**Amoxicillin and luminal metabolites of the mouse distal small intestine**

Luminal contents of the distal small intestine (ileum region) were sampled from C57BL/6 mice given amoxicillin or vehicle in drinking water for 24 hours and were profiled by untargeted LC-MS/MS. Amoxicillin blocks bacterial cell-wall synthesis and reduces the gut bacterial load. Bacteria normally deconjugate and transform host bile acids and break down plant compounds from the diet.

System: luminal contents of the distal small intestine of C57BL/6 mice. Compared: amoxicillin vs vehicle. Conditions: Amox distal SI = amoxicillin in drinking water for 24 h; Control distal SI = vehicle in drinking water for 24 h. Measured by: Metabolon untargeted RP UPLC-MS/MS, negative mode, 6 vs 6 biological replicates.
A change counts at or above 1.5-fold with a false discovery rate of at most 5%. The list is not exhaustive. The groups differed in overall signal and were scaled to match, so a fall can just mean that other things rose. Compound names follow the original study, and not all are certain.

Of 435 compounds compared, 64 were higher and 116 lower in “Amox distal SI” than in “Control distal SI”.

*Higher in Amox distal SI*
Digalactosylglycerol (tentative) | 160×, 6/6 agree, q=5e-05
Amoxicillin | 120×, 6/6 agree, q=2e-08
Pyroglutamylvaline | 52×, 6/6 agree, q=8e-07
Pyroglutamylalanine (tentative) | 48×, 6/6 agree, q=3e-07
3-Hydroxybehenic acid (tentative) | 17×, 6/6 agree, q=0.0002
Soyasaponin II | 12×, 6/6 agree, q=6e-05
cAMP | 11×, 6/6 agree, q=4e-07
Dihydrocaffeic acid sulfate | 9×, 6/6 agree, q=0.003
beta-Citrylglutamic acid | 8.8×, 6/6 agree, q=0.0002
Soyasaponin III | 8.6×, 6/6 agree, q=5e-06
Dihydroferulic acid sulfate | 8.3×, 6/6 agree, q=0.0001
Feruloylquinic acid | 8.3×, 6/6 agree, q=0.002
9,10-DiHOME | 7.9×, 6/6 agree, q=0.004
Taurochenodeoxycholic acid | 7.7×, 6/6 agree, q=0.003
N-Carbamoylvaline | 7.4×, 6/6 agree, q=0.005
Vanilloylglycine | 6.8×, 6/6 agree, q=0.0002
Soyasaponin I | 6.7×, 6/6 agree, q=0.0005
Naringenin 7-glucuronide | 6.5×, 6/6 agree, q=0.0003
S-Adenosylhomocysteine | 6.5×, 6/6 agree, q=0.0003
Taurocholic acid | 6.3×, 6/6 agree, q=0.004
5alpha-Pregnane-3beta,20alpha-diol disulfate | 5.9×, 6/6 agree, q=0.01
Glycitein glucuronide (tentative) | 5.9×, 6/6 agree, q=0.002
N-Succinylisoleucine | 5.8×, 6/6 agree, q=0.0005
Apigenin 7-O-(6-malonylglucoside) | 5.7×, 6/6 agree, q=0.006
Isovaleric acid | 5.7×, 6/6 agree, q=0.0006
Genistein glucuronide (tentative) | 5.6×, 6/6 agree, q=0.0005
Pinitol | 5.5×, 6/6 agree, q=0.004
Taurocholenate sulfate (tentative) | 5.4×, 6/6 agree, q=0.008
Daidzein 7-O-glucuronide | 5.4×, 6/6 agree, q=0.0005
Taurohyocholic acid (tentative) | 5.3×, 6/6 agree, q=0.0007
3-Hydroxydodecanedioic acid (tentative) | 5.2×, 6/6 agree, q=0.004
Apigenin glucuronide | 5.2×, 6/6 agree, q=0.0007
Glycitein sulfate | 4.9×, 6/6 agree, q=0.0002
3-Methoxycatechol sulfate | 4.9×, 6/6 agree, q=0.02
Biopterin | 4.9×, 6/6 agree, q=0.0004
Pregnenetriol disulfate (tentative) | 4.7×, 6/6 agree, q=0.0001
3-Hydroxypropylmercapturic acid | 4.7×, 6/6 agree, q=0.02
1,2,3-Benzenetriol sulfate | 4.3×, 6/6 agree, q=0.01
Vanillic alcohol sulfate | 4.2×, 6/6 agree, q=0.02
Aconitic acid | 4.1×, 6/6 agree, q=0.0005
4-Hydroxyphenylacetic acid sulfate | 4×, 6/6 agree, q=0.02
Ferulylglycine | 3.9×, 6/6 agree, q=0.0004
Taurohyodeoxycholic acid | 3.9×, 6/6 agree, q=0.02
Daidzein sulfate | 3.9×, 6/6 agree, q=0.0006
Vanillin sulfate | 3.8×, 6/6 agree, q=0.002
Ethyl beta-glucopyranoside | 3.8×, 6/6 agree, q=0.001
N-Acetylaspartylglutamic acid | 3.7×, 6/6 agree, q=0.0007
3-Hydroxy-2-methylpyridine sulfate | 3.5×, 6/6 agree, q=0.03
Biochanin A | 3.5×, 6/6 agree, q=0.02
3beta-Hydroxy-5-cholestenoic acid | 3.4×, 6/6 agree, q=0.004
5-Hydroxypicolinic acid | 3.3×, 6/6 agree, q=0.002
Valeric acid | 3.3×, 6/6 agree, q=0.002
Daidzin | 3.1×, 6/6 agree, q=0.02
Ferulic acid 4-sulfate | 3.1×, 6/6 agree, q=0.0003
N6-Carbamoylthreonyladenosine | 3×, 6/6 agree, q=0.0006
Genistein sulfate (tentative) | 3×, 6/6 agree, q=0.002
N-Succinylleucine | 2.9×, 6/6 agree, q=0.003
Taurochenodeoxycholic acid sulfate | 2.8×, 6/6 agree, q=0.001
7alpha-Hydroxy-3-oxo-4-cholestenoic acid | 2.7×, 6/6 agree, q=0.003
Diosmin | 2.7×, 6/6 agree, q=0.03
1-Methyl-5-imidazolelactic acid | 2.7×, 6/6 agree, q=0.01
Sulfate (tentative) | 2.6×, 5/6 agree, q=0.005
2-Oxoadipic acid | 2.6×, 6/6 agree, q=0.009
FA 6:0 | 2.5×, 6/6 agree, q=0.008

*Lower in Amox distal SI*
Deoxycholic acid | 670×, 6/6 agree, q=2e-06
alpha-Muricholic acid | 190×, 6/6 agree, q=0.0002
6-Oxolithocholic acid | 140×, 6/6 agree, q=3e-06
6beta-Hydroxylithocholic acid | 99×, 6/6 agree, q=3e-05
Ursodeoxycholic acid | 72×, 6/6 agree, q=0.0002
Hyodeoxycholic acid | 69×, 6/6 agree, q=0.0003
3-Dehydrodeoxycholic acid | 61×, 6/6 agree, q=6e-06
12-Dehydrocholic acid | 44×, 6/6 agree, q=6e-05
12-Ketolithocholic acid | 42×, 6/6 agree, q=0.002
Hyocholic acid | 41×, 6/6 agree, q=6e-05
Indolelactic acid | 35×, 6/6 agree, q=4e-07
7-Ketodeoxycholic acid | 32×, 6/6 agree, q=0.0002
Lithocholic acid | 27×, 6/6 agree, q=7e-06
3-Dehydrocholic acid | 25×, 6/6 agree, q=0.001
N-Linoleoyltaurine (tentative) | 23×, 6/6 agree, q=0.0009
7-Ketolithocholic acid | 22×, 6/6 agree, q=5e-05
10-Hydroxystearic acid | 17×, 6/6 agree, q=1e-05
Ursocholic acid | 16×, 6/6 agree, q=0.0001
N-Linolenoyltaurine (tentative) | 16×, 6/6 agree, q=0.0003
Chenodeoxycholic acid | 15×, 6/6 agree, q=0.002
Phenyllactic acid | 14×, 6/6 agree, q=1e-06
Equol | 14×, 6/6 agree, q=0.0009
Dehydrolithocholic acid | 13×, 6/6 agree, q=9e-06
Thymine | 12×, 6/6 agree, q=8e-05
LPE P-18:1 (tentative) | 12×, 6/6 agree, q=6e-05
2'-Deoxyuridine | 12×, 6/6 agree, q=0.002
N-Arachidonoyltaurine | 12×, 6/6 agree, q=0.002
Enterolactone sulfate | 12×, 6/6 agree, q=0.001
Adenylyl-(3'-5')-uridine | 11×, 6/6 agree, q=2e-06
Adenylylguanosine (tentative) | 11×, 6/6 agree, q=1e-06
Enterolactone | 9.6×, 6/6 agree, q=0.005
Adenylyl-(3'-5')-cytidine | 7.5×, 6/6 agree, q=8e-06
LPE 17:0 (tentative) | 7.4×, 6/6 agree, q=0.001
Cholic acid | 6.6×, 6/6 agree, q=0.003
Equol sulfate | 5.7×, 5/6 agree, q=0.02
Deoxyinosine | 5.5×, 5/6 agree, q=0.02
LPE 20:1 (tentative) | 5.2×, 6/6 agree, q=0.0008
MG 20:2 (tentative) | 5.1×, 5/6 agree, q=0.01
Ala-Ile-Ala | 5×, 6/6 agree, q=0.0008
LPE 14:0 | 4.8×, 6/6 agree, q=5e-05
LPG 18:2 (tentative) | 4.7×, 6/6 agree, q=0.001
LPG 18:1 (tentative) | 4.7×, 6/6 agree, q=0.0001
N-Oleoyltaurine | 4.7×, 6/6 agree, q=0.0005
N-Lactoyl tyrosine | 4.6×, 6/6 agree, q=0.001
Phenol sulfate | 4.6×, 5/6 agree, q=0.04
FA 22:3 (tentative) | 4.6×, 6/6 agree, q=0.003
Deoxyguanosine | 4.4×, 5/6 agree, q=0.04
3-(4-Hydroxyphenyl)propionic acid | 4.3×, 6/6 agree, q=0.0006
Ethyl alpha-glucopyranoside | 4.2×, 6/6 agree, q=0.003
N-Formylmethionine | 4.1×, 6/6 agree, q=0.0002
Dihydroferulic acid | 4×, 6/6 agree, q=6e-05
12,13-DiHOME | 4×, 6/6 agree, q=0.02
LPG 18:0 | 3.9×, 6/6 agree, q=0.0005
LPS 16:0 (tentative) | 3.9×, 6/6 agree, q=0.0004
N-Lactoylphenylalanine | 3.8×, 6/6 agree, q=0.002
Thymidine | 3.8×, 5/6 agree, q=0.03
Equol glucuronide | 3.8×, 5/6 agree, q=0.04
Valylglycine | 3.6×, 6/6 agree, q=0.0002
Naringenin 7-O-glucoside | 3.6×, 5/6 agree, q=0.02
5-Methyluridine | 3.6×, 6/6 agree, q=0.008
TMP | 3.6×, 6/6 agree, q=0.02
LPE 18:1 | 3.6×, 6/6 agree, q=0.001
N-Palmitoyltaurine | 3.5×, 6/6 agree, q=0.0002
LPC 20:4 (tentative) | 3.5×, 6/6 agree, q=0.02
FA 15:0 | 3.5×, 6/6 agree, q=0.0007
LPS 18:1 | 3.5×, 6/6 agree, q=0.003
2',3'-Cyclic UMP | 3.5×, 6/6 agree, q=0.0002
N-Lactoyl leucine | 3.4×, 6/6 agree, q=0.002
LPE 18:0 (tentative) | 3.2×, 6/6 agree, q=0.002
Val-Val-Ala | 3.2×, 5/6 agree, q=0.02
LPE 18:3 (tentative) | 3.2×, 6/6 agree, q=0.002
Guanylyl-(3'-5')-adenosine (tentative) | 3.2×, 6/6 agree, q=0.0002
Gentisic acid | 3.1×, 6/6 agree, q=0.0005
MG 22:6 (tentative) | 3.1×, 5/6 agree, q=0.04
LPS 18:2 (tentative) | 3×, 6/6 agree, q=0.002
LPG 16:0 (tentative) | 3×, 6/6 agree, q=0.0007
LPC 20:2 (tentative) | 3×, 6/6 agree, q=0.01
LPS 18:0 (tentative) | 2.9×, 6/6 agree, q=0.003
N-Acetylaspartic acid | 2.9×, 6/6 agree, q=0.002
LPE 20:3 (tentative) | 2.9×, 6/6 agree, q=0.009
3-(4-Hydroxyphenyl)lactic acid | 2.8×, 6/6 agree, q=0.006
Phenylacetylglycine | 2.8×, 6/6 agree, q=0.003
MG 20:3 | 2.8×, 6/6 agree, q=0.03
3-Methyl-2-oxopentanoic acid | 2.7×, 6/6 agree, q=0.0009
Isoleucylglycine | 2.7×, 6/6 agree, q=0.004
Indolepropionylglycine | 2.7×, 6/6 agree, q=0.01
N-Stearoyltaurine | 2.6×, 6/6 agree, q=0.0009
LPC 22:6 (tentative) | 2.6×, 6/6 agree, q=0.008
LPE 20:5 (tentative) | 2.6×, 6/6 agree, q=0.005
Oleoyl ethanolamide | 2.6×, 6/6 agree, q=0.01
Syringic acid | 2.5×, 5/6 agree, q=0.02
Mead acid | 2.5×, 6/6 agree, q=0.02
N-Palmitoleoyltaurine (tentative) | 2.4×, 6/6 agree, q=0.004
MG 20:4 | 2.4×, 6/6 agree, q=0.05
DHA | 2.3×, 6/6 agree, q=0.007
LPE 18:2 (tentative) | 2.2×, 6/6 agree, q=0.0009
Octadecenedioic acid | 2.2×, 6/6 agree, q=0.01
Guanylyl-(3'-5')-uridine | 2.2×, 6/6 agree, q=0.003
FA 22:5 | 2.2×, 5/6 agree, q=0.04
LPI 18:0 | 2.1×, 6/6 agree, q=0.02
LPE 20:4 (tentative) | 2.1×, 5/6 agree, q=0.04
FA 22:3 | 2×, 6/6 agree, q=0.02
Leu-Val-Val | 2×, 6/6 agree, q=0.02
EPA | 2×, 6/6 agree, q=0.01
4-Methyl-2-oxopentanoic acid | 2×, 6/6 agree, q=0.003
3-(3-Hydroxyphenyl)propionic acid | 1.9×, 6/6 agree, q=0.004
Uridylyl-(3'-5')-uridine | 1.9×, 6/6 agree, q=0.007
FA 20:3 | 1.9×, 6/6 agree, q=0.009
N-Myristoyltaurine (tentative) | 1.9×, 6/6 agree, q=0.03
N6-Succinyladenosine | 1.9×, 6/6 agree, q=0.01
N-Acetylmethionine | 1.8×, 6/6 agree, q=0.03
N-Acetylleucine | 1.8×, 6/6 agree, q=0.009
N-Lactoyl isoleucine | 1.8×, 6/6 agree, q=0.03
DGMG 16:0 (tentative) | 1.7×, 6/6 agree, q=0.02
Arachidonic acid | 1.7×, 6/6 agree, q=0.04
5,6-Dihydrouridine | 1.7×, 6/6 agree, q=0.02

Deoxycholic acid and other unconjugated or secondary bile acids drop by tens- to hundreds-fold, whereas taurocholic and taurochenodeoxycholic acids increase. Plant-derived compounds that bacteria normally degrade, including digalactosylglycerol, soyasaponins and isoflavone glucuronides, accumulate. Bacterial metabolites such as indolelactic acid, phenyllactic acid and equol decrease.